Daphnia magna APZ42_027247 – Actin-interacting protein 1

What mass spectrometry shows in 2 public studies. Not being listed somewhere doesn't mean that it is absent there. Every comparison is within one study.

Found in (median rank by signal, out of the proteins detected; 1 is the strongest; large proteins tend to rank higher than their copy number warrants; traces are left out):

- gut: no. 290 of 5000 (1 study)
- whole organism: no. 250 of 2300 (1 study)
- whole body: no. 380 of 4400 (1 study)